Plasmodium falciparum PF3D7_1434600 (Methionine aminopeptidase 2)

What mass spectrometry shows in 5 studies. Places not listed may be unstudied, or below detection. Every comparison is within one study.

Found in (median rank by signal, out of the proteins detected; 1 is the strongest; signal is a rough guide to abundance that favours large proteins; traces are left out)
asexual blood stage (Plasmodium falciparum with Homo sapiens) | no. 730 of 5900 (1 study)
cultured cells | no. 620 of 3800 (2 studies, 510 to 720)
stage V gametocytes | no. 960 of 2300 (1 study)
cultured cells (Plasmodium falciparum with Homo sapiens) | no. 1600 of 2500 (1 study)
gametocytes | no. 2300 of 4300 (1 study)